## TG 22:6_22:6_22:6

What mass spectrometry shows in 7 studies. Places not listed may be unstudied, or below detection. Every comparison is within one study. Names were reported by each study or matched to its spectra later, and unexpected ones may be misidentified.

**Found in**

- liver (Mus musculus) [3 studies]
- skeletal muscle (Danio rerio) [1 study]
- eye (Mus musculus) [1 study]
- kidney (Mus musculus) [1 study]
- testis (Mus musculus) [1 study]
- retina (Mus musculus) [1 study]
- blood serum (Mus musculus) [1 study]
- blood plasma (Mus musculus) [1 study]
- heart (Mus musculus) [1 study]

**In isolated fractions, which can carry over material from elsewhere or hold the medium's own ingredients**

- heart, mitochondria (Mus musculus) [1 study]

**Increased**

- liver of female fetuses of C57BL/6JRj mice at gestation day 17 | maternal LPS (12 h) vs vehicle | 2.5× (n=8)

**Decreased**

- liver of 8-10 week old male C57BL/6J mice | Fads2 knockout vs wild type | 19× (n=3)